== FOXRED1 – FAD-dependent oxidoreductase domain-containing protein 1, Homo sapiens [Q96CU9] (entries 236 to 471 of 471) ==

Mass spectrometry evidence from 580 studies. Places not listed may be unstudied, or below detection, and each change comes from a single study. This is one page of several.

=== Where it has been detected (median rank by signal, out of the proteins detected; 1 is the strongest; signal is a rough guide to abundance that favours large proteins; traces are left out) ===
* breast tumor  #3300 of 5700 (2 studies, 2500 to 4000)
* Panc-1 cells  #3700 of 7200 (4 studies, 2500 to 4200)
* EOL-1 cells  #3300 of 5900 (1 study)
* osteoblasts  #3700 of 7100 (1 study)
* T cells  #3100 of 5100 (3 studies, 2400 to 3500)
* A549 cells (Homo sapiens with Simian adenovirus Y25 with Severe acute respiratory syndrome coronavirus 2)  #3500 of 6400 (1 study)
* EBC-1 cells  #3700 of 7100 (1 study)
* choroid plexus organoids  #3500 of 6300 (1 study)
* RCC4 cells  #3500 of 6300 (1 study)
* luminal progenitor cells  #3400 of 5800 (1 study)
* telencephalic organoids  #3400 of 5900 (1 study)
* leukemic stem/progenitor cells  #3900 of 7800 (1 study)
* kidney tubular epithelial cells  #4200 of 9200 (1 study)
* OCI-AML2 cells  #3400 of 6100 (1 study)
* cortical organoids  #3400 of 6100 (1 study)
* valve interstitial cells  #3800 of 7600 (1 study)
* NB4 cells  #3400 of 6000 (1 study)
* GAMG cells  #3700 of 7000 (2 studies, 3600 to 3800)
* WM239A cells  #3800 of 7200 (1 study)
* SKM-1 cells  #3400 of 6000 (1 study)
* placenta barrier model  #3800 of 7200 (1 study)
* Ewing sarcoma cells  #3800 of 7300 (1 study)
* SK-OV-3 cells  #3100 of 4900 (1 study)
* K029A cells  #3600 of 6600 (1 study)
* MCF-7 cells  #3900 of 7300 (12 studies, middle half 3200 to 4100)
* MEL202 R625G-DEG cells  #4000 of 7900 (1 study)
* JJN-3 cells  #4200 of 8400 (1 study)
* JeKo-1 cells  #3400 of 5500 (1 study)
* MM6 cells  #3500 of 5900 (1 study)
* lung adenocarcinoma cells  #3800 of 7100 (2 studies, 3200 to 4400)
* A549 cells  #3900 of 7300 (16 studies, middle half 3300 to 4100)
* KM12 cells  #3400 of 5500 (2 studies, 2700 to 4100)
* stem cell-derived cerebral organoids  #3400 of 5600 (1 study)
* OV231 cells  #3900 of 7200 (1 study)
* iPSC-derived cardiac cells  #3800 of 6800 (1 study)
* cancer cell lines  #3800 of 6900 (2 studies, 3100 to 4600)
* prostate cancer organoids  #3900 of 7100 (1 study)
* Ewing sarcoma xenograft tumors (Homo sapiens with Mus musculus)  #3400 of 5600 (1 study)
* peripheral blood leukemia cells  #3500 of 5600 (3 studies, 3000 to 3800)
* NT2-D1 cells  #3200 of 4800 (1 study)
* jejunal mucosa  #3700 of 6400 (1 study)
* pancreatic islets  #3500 of 5800 (2 studies, 3200 to 3800)
* SK-N-BE(2)-C cells  #3200 of 4700 (1 study)
* glioma stem cells  #4300 of 8500 (2 studies, 3700 to 4900)
* bone marrow mesenchymal stem cells  #3900 of 7100 (1 study)
* OVCAR-8 cells  #3700 of 6300 (2 studies, 3300 to 4200)
* SW1990 cells  #3900 of 7000 (1 study)
* DKFZ-BT40 cells  #3500 of 5600 (1 study)
* NCI-H292 cells  #3600 of 6000 (1 study)
* Panc 10.05 cells  #3500 of 5500 (1 study)
* ARPE-19 cells  #4300 of 8300 (1 study)
* cancer-associated fibroblasts  #3900 of 6700 (2 studies, 3500 to 4300)
* SK-N-BE(2) cells (Homo sapiens with Human alphaherpesvirus 3)  #3600 of 5600 (1 study)
* iPSC-derived endothelial cells  #3900 of 6700 (1 study)
* HEK293 cells  #4000 of 7200 (24 studies, middle half 3100 to 4600)
* liver metastasis  #4000 of 7000 (1 study)
* dermal fibroblasts  #4100 of 7500 (2 studies, 3100 to 5200)
* IGROV1 cells  #3400 of 5200 (1 study)
* pluripotent stem cells  #3600 of 5600 (1 study)
* mesenchymal stem cells  #3800 of 6300 (1 study)
* GP2d cells  #3800 of 6200 (1 study)
* H441 cells  #4200 of 7700 (2 studies, 4100 to 4400)
* temporal cortex  #3500 of 5300 (1 study)
* lymphoma cell lines  #4600 of 9100 (1 study)
* DU145 cells  #3800 of 6000 (1 study)
* ovarian clear cell carcinoma cells  #3800 of 6100 (1 study)
* NIH:OVCAR-3 cells  #3400 of 4900 (1 study)
* pleura  #3600 of 5500 (1 study)
* gingival fibroblasts (Homo sapiens with Human alphaherpesvirus 1)  #3500 of 5200 (1 study)
* SET-2 cells  #3800 of 5900 (1 study)
* exocrine pancreas parenchyma  #3800 of 5900 (1 study)
* AsPC-1 cells  #4000 of 6700 (1 study)
* myocardium  #3800 of 6000 (1 study)
* NCI-H1568 cells  #4200 of 7200 (1 study)
* metastatic pancreatic ductal adenocarcinoma tumor  #4100 of 7000 (1 study)
* HFFF-TERT fibroblasts (Homo sapiens with Human betaherpesvirus 5)  #4400 of 7800 (1 study)
* colon cancer cells  #3900 of 6100 (1 study)
* hippocampus  #3700 of 5300 (1 study)
* KM12L4a cells  #3800 of 5600 (1 study)
* patient-derived tumoroids  #4100 of 6600 (1 study)
* brain endothelial cells  #4700 of 8500 (1 study)
* DKFZ-BT66 cells  #3800 of 5700 (1 study)
* HEK293 Flp-In cells  #4700 of 8400 (1 study)
* retinal pigment epithelium  #4300 of 7100 (1 study)
* NCI-H2030 cells  #4000 of 6200 (1 study)
* EGI-1 cells  #3900 of 5800 (1 study)
* differentiated neural progenitor cells  #3900 of 5900 (1 study)
* HCT-15 cells  #3900 of 5900 (2 studies, 3600 to 4300)
* SEM cells  #4600 of 8100 (1 study)
* SK-MEL-28 cells  #5400 of 11000 (1 study)
* LS1034 cells  #4600 of 7900 (1 study)
* UT-7 cells  #4000 of 5900 (1 study)
* glioblastoma cells  #4800 of 8700 (2 studies, 2700 to 7000)
* MOLT-4 cells  #4100 of 6100 (1 study)
* ovarian tumor  #4400 of 7300 (3 studies, 4400 to 4500)
* ME-1 cells  #4000 of 5800 (1 study)
* A549 cells (Homo sapiens with Human adenovirus C serotype 5)  #3900 of 5600 (1 study)
* lung endothelial cells  #4800 of 8500 (1 study)
* midbrain organoids  #4200 of 6300 (1 study)
* endothelial colony forming cells  #4800 of 8300 (1 study)
* OCI-AML5 cells  #4000 of 5900 (1 study)
* aortic endothelial cells  #4900 of 8600 (1 study)
* pancreatic neuroendocrine neoplasm  #4400 of 7000 (1 study)
* A-498 cells  #4600 of 7400 (1 study)
* pancreatic tumor  #4700 of 7600 (1 study)
* kidney endothelial cells  #5000 of 8500 (1 study)
* A549-hACE2 cells (Homo sapiens with Severe acute respiratory syndrome coronavirus 2)  #4400 of 6700 (1 study)
* A549-hACE2 cells  #4400 of 6700 (1 study)
* QBI-293 cells  #4600 of 7000 (1 study)
* HFFF2 cells  #4500 of 6700 (1 study)
* HFFF2 cells (Homo sapiens with Human betaherpesvirus 5)  #4600 of 6800 (1 study)
* cholangiocytes  #4800 of 7500 (1 study)
* peripheral blood mononuclear cells  #4500 of 6500 (2 studies, 4300 to 4600)
* fibroblasts (Homo sapiens with Human betaherpesvirus 5)  #4600 of 6900 (1 study)
* cardiac endothelial cells  #5200 of 8400 (1 study)
* blood outgrowth endothelial cells  #5200 of 8300 (1 study)
* MelJuSo cells  #4600 of 6700 (1 study)
* hESC-derived organoids  #4800 of 7200 (1 study)
* CD34+ hematopoietic stem/progenitor cells  #4800 of 7000 (1 study)
* liver endothelial cells  #5500 of 8400 (1 study)
* iPSC-derived astrocytes (Homo sapiens with JC polyomavirus)  #5200 of 7600 (1 study)

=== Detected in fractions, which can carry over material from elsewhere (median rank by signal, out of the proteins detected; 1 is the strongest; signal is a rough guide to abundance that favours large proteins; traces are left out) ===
* K562 cells, mitochondria  #360 of 3100 (1 study)
* SH-SY5Y cells, mitochondria  #410 of 3000 (1 study)
* K562 cells, mitochondria soluble fraction  #460 of 2200 (1 study)
* HAP1 cells, mitochondria  #560 of 2700 (1 study)
* MOLM-13 cells, mitochondria  #510 of 2100 (1 study)
* HEK293T cells, mitochondria  #740 of 2800 (2 studies, 630 to 860)
* HEK293 cells, mitochondria  #820 of 2900 (3 studies, 280 to 1100)
* PC-3 cells, membranes  #1100 of 4600 (1 study)
* Huh7 cells, cytoplasm  #1500 of 5700 (1 study)
* engineered vascular tissue, ECM-enriched extract (guanidine)  #1900 of 7800 (1 study)
* glioblastoma cells, mitochondria-associated membranes  #2200 of 7500 (1 study)
* engineered vascular tissue, soluble extract  #2400 of 8100 (1 study)

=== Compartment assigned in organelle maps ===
* mitochondrion  U2OS cells, NCI-H1975 cells, NCI-H2009 cells, NCI-H727 cells, Flp-In 293 cells, MRC-5 cells, fibroblasts, liver, HEK293 cells, THP-1 cells, iNeurons, CFBE41o- cells, A549 cells

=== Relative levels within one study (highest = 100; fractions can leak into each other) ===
* T47D cells 100, BT-20 cells 83, CAL-51 cells 74, SUM149PT cells 68, down to HCC1419 cells 47
* hepatocytes 100, Kupffer cells 74, hepatic stellate cells 21, liver sinusoidal endothelial cells 9
* HEL92.1.7 cells 100, KG-1a cells 86, SIG-M5 cells 64, KG-1 cells 59, down to PLB-985 cells 23
* SK-MEL-1 cells 100, A375 cells 93, G-361 cells 90, RPMI-7951 cells 66, down to SK-MEL-3 cells 36
* induced pluripotent stem cells 100, HUVEC 51, iPSC-derived endothelial cells 43
* HCT116 cells 100, HEK293T cells 59, U2OS cells 56, RPE1 cells 44
* HepG2 cells 100, SNU-182 cells 73, HuH-1 cells 65, PLC/PRF/5 cells 63, down to HLE cells 30
* HPAC cells 100, Panc 10.05 cells 66, MIA PaCa-2 cells 61, SW1990 cells 58, down to PANC-1 cells 28
* LNCaP cells 100, RKO cells 71, Jurkat cells 34, GAMG cells 28, down to U2OS cells 8
* HepG2 cells 100, SNU-182 cells 73, HuH-1 cells 65, PLC/PRF/5 cells 62, down to HLE cells 30
* fractions of MDA-MB-231 cells: motile vesicles 100, blebbisomes 86, large extracellular vesicles 16, small extracellular vesicles 6

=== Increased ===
* human 22Rv1 prostate cancer cells vs human RWPE-1 benign prostate epithelial cells | 22Rv1 prostate cancer cells vs benign RWPE-1 cells, both in MEM | 3x (n=3)
* human A1847 ovarian cancer cells | thalidomide-degrader-resistant vs parental | 1.6x (n=4)
* primary B cells isolated from human peripheral blood and cultured | EBV infection (4 days) vs uninfected | 1.9x (n=3)
* primary B cells isolated from human peripheral blood and cultured | EBV infection (7 days) vs uninfected | 1.7x (n=3)
* primary B cells isolated from human peripheral blood and cultured | EBV infection (14 days) vs uninfected | 1.7x (n=3)
* primary B cells isolated from human peripheral blood and cultured | EBV infection (28 days) vs uninfected | 1.6x (n=3)
* normal human dermal fibroblasts cultured in vitro | conversion into adipocyte-like cells vs non-converted fibroblasts | 7.1x (n=6)
* adipocytes differentiated in culture from stromal vascular fraction cells of human subcutaneous adipose tissue | rosiglitazone vs solvent control | 6.6x (n=7)
* mitochondria isolated from human HEK293T cells | CRISTA (SMIM26) knockout vs scramble control | 1.5x (n=4)
* 3D spheroids of primary human hepatocytes | serum-free substitute vs fetal bovine serum at seeding, 1 week culture | 1.6x (n=4)
* human HL-60 acute myeloid leukemia cells | venetoclax-azacitidine resistant subline vs parental | 2.2x (n=4)
* human HMC3 microglial cells | Torin2 (24 h) vs DMSO | 1.8x (n=3)
* human iPSC-derived cells carrying doxycycline-inducible NGN2, cultured feeder-free | day 7 of neuronal induction vs undifferentiated iPSCs | 1.7x (n=3)
* human iPSC-derived cells carrying doxycycline-inducible NGN2, cultured feeder-free | day 14 of neuronal induction vs undifferentiated iPSCs | 1.6x (n=3)
* human induced pluripotent stem cells 201B7 vs human dermal fibroblasts HDF1388 in culture | iPSC 201B7 vs parental dermal fibroblasts | 3x (n=3)
* human iPSC-derived cardiomyocytes | day 60 vs day 5 of maturation, wild type | 2.6x (n=3)
* human KOLF2.1J iPSCs differentiated into neurons in culture | day 3 of neuronal differentiation vs undifferentiated iPSCs | 1.6x (n=5)
* human KOLF2.1J iPSCs differentiated into neurons in culture | day 7 of neuronal differentiation vs undifferentiated iPSCs | 2x (n=5)
* human KOLF2.1J iPSCs differentiated into neurons in culture | day 10 of neuronal differentiation vs undifferentiated iPSCs | 1.5x (n=5)
* human KOLF2.1J iPSCs differentiated into neurons in culture | day 14 of neuronal differentiation vs undifferentiated iPSCs | 1.6x (n=5)
* human NGN3-inducible iPSC-derived neurons (NGN3m line) differentiated in culture | day 5 vs day 0 of doxycycline-induced NGN3 differentiation | 2.2x (n=3)
* human NGN3-inducible iPSC-derived neurons (NGN3m line) differentiated in culture | day 5 vs day 3 of doxycycline-induced NGN3 differentiation | 1.7x (n=3)
* human Ff-I01 iPSCs differentiated into hepatocyte-like cells in 2D culture | day 17 of differentiation vs day 0 iPSCs | 1.6x (n=2)
* human LNCaP prostate cancer cells vs human RWPE-1 benign prostate epithelial cells | LNCaP prostate cancer cells vs benign RWPE-1 cells, both in MEM | 4.2x (n=3)
* human MDA-MB-231 breast cancer cells | palbociclib (7 days) vs DMSO, in serum-containing medium | 1.3x (n=2)
* human PC3 prostate cancer cells vs human RWPE-1 benign prostate epithelial cells | PC3 prostate cancer cells vs benign RWPE-1 cells, both in MEM | 2.3x (n=3)
* human RC-K8 lymphoma cell clones | ZNF217 knockout vs wild type | 1.4x (n=4)
* in vitro differentiated human SGBS adipocytes | rosiglitazone vs DMSO (8 days) | 1.7x (n=3)
* human SH-SY5Y neuroblastoma cells | retinoic acid in 10% FBS for 6 days vs undifferentiated | 2x (n=3)
* human SH-SY5Y neuroblastoma cells | retinoic acid then retinoic acid plus TPA in 10% FBS for 6 days vs undifferentiated | 1.9x (n=3)
* human SH-SY5Y neuroblastoma cells | retinoic acid in 3% FBS for 6 days vs undifferentiated | 1.7x (n=3)
* human SH-SY5Y neuroblastoma cells | retinoic acid then retinoic acid plus TPA in 3% FBS for 6 days vs undifferentiated | 1.7x (n=3)
* vastus lateralis skeletal muscle of adult men | long-term endurance training vs untrained, in men | 1.3x (n=9)
* human T-5H-FC#1 myxoid liposarcoma model cells transduced with lentiviral shRNA, grown as adherent monolayer cultures | GPX1 shRNA knockdown vs non-targeting control shRNA | 1.7x (n=3)
* human THP-1 cells | Semliki Forest virus infection vs mock | 1.9x (n=4)
* PMA-differentiated human THP-1 macrophages | MVA infection (12 h) vs mock-infected (12 h) | 1.6x (n=2)
* PMA-differentiated human THP-1 macrophages | MVA infection with cytosine arabinoside (12 h) vs mock-infected (12 h) | 1.5x (n=2)

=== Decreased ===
* human 22Rv1 prostate cancer cells | PeS-9 (4 µM, 48 h) vs DMSO vehicle | 3.4x (n=3)
* human BT-549 breast cancer cells vs human MCF-10A breast epithelial cells | BT-549 triple-negative breast cancer cells vs non-tumorigenic MCF-10A cells | 3.3x (n=9)
* engineered cardiac microtissues from human embryonic stem cell-derived cardiomyocytes and fibroblasts | hESC-macrophage engraftment vs no macrophages, day 3 | 1.6x (n=7)
* human cerebral organoids derived from stem cells | day 120 vs day 0 of differentiation | 1.7x (n=4)
* 10-week cortical organoids differentiated from human induced pluripotent stem cells vs human induced pluripotent stem cells (UCLiOO017-A-1 line) | cortical organoids (IDMA medium) vs undifferentiated iPSCs | 2.1x (n=3)
* cultured human cells | covalent PIN1 inhibitor CL41 vs DMSO | 1.4x (n=2)
* human foreskin fibroblast line hFF | SBDS siRNA vs AllStars control siRNA, 4 days | 1.6x (n=3)
* human HCT116 cells | indisulam (24 h) vs DMSO | 1.6x (n=6)
* crude chromatin fraction of human HEK293 cells | heat shock vs control | 1.6x (n=3)
* crude chromatin fraction of human HEK293 cells | heat shock followed by recovery vs control | 1.6x (n=3)
* human HEK293 cells | ATP5F1B knockout vs wild type | 1.8x (n=3)
* human HEK293T cells | chronic heat stress 39 °C for 1 day vs 37 °C, wild type | 1.7x (n=3)
* human HEK293T cells | chronic heat stress 39 °C for 4 days vs 37 °C, wild type | 1.5x (n=3)
* human HEK293T cells | chronic heat stress 39 °C for 1 day vs 37 °C, Hsp90α knockout | 1.6x (n=3)
* human HEK293T cells | chronic heat stress 39 °C for 4 days vs 37 °C, Hsp90α knockout | 1.6x (n=3)
* human HEK293T cells | chronic heat stress 39 °C for 4 days vs 37 °C, Hsp90β knockout | 1.7x (n=3)
* human HEK293T cells | FOXRED1 knockout vs wild type | 5.1x (n=3)
* human HT-1080 cells | PSTK knockout vs wild type, both treated with BSO | 1.8x (n=5)
* proliferative early-passage human IMR90 lung fibroblasts | Inflachromene (5 days) vs untreated | 1.6x (n=3)
* H9 human embryonic stem cells differentiating into induced neurons by NGN2 induction | day 1 vs day 0 of neuronal differentiation | 1.3x (n=2)
* H9 human embryonic stem cells differentiating into induced neurons by NGN2 induction | day 6 vs day 0 of neuronal differentiation | 1.4x (n=2)
* H9 human embryonic stem cells differentiating into induced neurons by NGN2 induction | day 8 vs day 0 of neuronal differentiation | 1.6x (n=2)
* H9 human embryonic stem cells differentiating into induced neurons by NGN2 induction | day 10 vs day 0 of neuronal differentiation | 1.6x (n=2)
* H9 human embryonic stem cells differentiating into induced neurons by NGN2 induction | day 12 vs day 0 of neuronal differentiation | 1.8x (n=2)
* human iPSC-derived endothelial cells vs human induced pluripotent stem cells | iPSC-derived endothelial cells (day 21) vs undifferentiated iPSCs | 2.3x (n=3)
* human MDA-MB-231 breast cancer cells vs human MCF-10A breast epithelial cells | MDA-MB-231 triple-negative breast cancer cells vs non-tumorigenic MCF-10A cells | 1.6x (n=9)
* human MDA-MB-435 cells | CPYPP (10 µM, 24 h) vs untreated | quantified only in control (n=2)
* human PaTu-8902 pancreatic cancer cells | 5 uM brequinar (7 days) vs DMSO | 1.4x (n=3)
* human PSN1 pancreatic cancer cells | JNJ-64619178 plus indisulam (96 h) vs DMSO | 1.9x (n=8)
* human ReNcell neural stem cells differentiated into neurons | day 18 vs day 0 of neuronal induction, 2D culture | 1.5x (n=2)
* human ReNcell neural stem cells differentiated into neurons | day 18 vs day 0 of neuronal induction, 3D culture | 1.4x (n=2)
* in vitro differentiated human SGBS adipocytes | 10 µM TBBPA vs DMSO (8 days) | 1.8x (n=4)
* human SKOV3-IP1 ovarian cancer cells | 500 nM decitabine vs untreated | quantified only in control (n=3)
* human WI-38 fibroblast cells | aging vs control | 1.9x

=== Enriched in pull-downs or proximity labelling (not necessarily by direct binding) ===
* anti-FLAG pull-downs from human AC16 cardiomyocytes | FLAG-PLIN5(Δ461-463) pull-down vs FLAG-β-Gal pull-down | quantified only in PLIN5 Δ461-463 IP (n=3)
* His-PARP10 pull-downs from human HCT116 cell lysate | PARP10 pull-down vs control pull-down | 2.5x (n=4)
* streptavidin pull-downs of biotinylated proteins from human HCT116 cells expressing endogenous miniTurbo fusions | TOM20-miniTurbo BioID vs CPT1A-miniTurbo BioID control | 5x (n=2)
* streptavidin pull-downs of biotin-labelled proteins from human HEK293 cells expressing mitochondrial matrix-targeted APEX2 | MTS-APEX2 labelling pull-down vs negative control | quantified only in MTS-APEX2 (n=3)
* anti-FLAG pull-downs from human HEK293T cells | NDUFAB1-FLAG pull-down vs wild-type control pull-down | 4.7x (n=3)
* anti-His pull-downs from human HEK293T Flp-In T-REx cells after DSP cross-linking and digitonin lysis | AFG3L2-His pull-down vs cells without His-tagged bait | 3.1x (n=4)
* streptavidin pull-downs of biotinylated proteins from human MCF-10A breast epithelial cells stably expressing BioID fusions | NEK5-BioID pull-down vs empty-vector BioID | quantified only in NEK5-BioID (n=3)
* anti-HA pull-downs from human SH-SY5Y neuroblastoma cell lysates | HA-Ub-PA probe pull-down vs no-probe control | 2.6x (n=2)

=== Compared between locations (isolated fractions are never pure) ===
* Homo sapiens CD4+ T cells | membrane/organelle fraction vs cytosol, resting cells | 3x higher (n=3)
* Homo sapiens | fibroblasts vs iPSCs | 1.5x lower (n=3)
* Homo sapiens | foreskin fibroblasts vs H9 embryonic stem cells | 1.5x lower (n=3)
* Homo sapiens | foreskin fibroblasts vs HS980 embryonic stem cells | 1.6x lower (n=3)
* Homo sapiens | hepatic stellate cells vs hepatocytes | 4x lower (n=3)
* Homo sapiens | HepG2 cells vs PH5CH hepatocytes | 2.5x higher (n=3)
* Homo sapiens | HUVECs vs iPSCs | 1.9x lower (n=3)
* Homo sapiens iPSC-derived cortical neurons | neurites vs somata, wild-type ZNF804A | 1.5x lower (n=5)
* Homo sapiens | KURAMOCHI vs OVSAHO cells | 1.7x higher (n=6)
* Homo sapiens | KURAMOCHI vs CAOV3 cells | 1.6x higher (n=6)
* Homo sapiens | liver sinusoidal endothelial cells vs hepatocytes | 8.9x lower (n=3)
* extracellular vesicles from human MDA-MB-231 breast cancer cells | MoVes vs small EVs | 17x higher (n=3)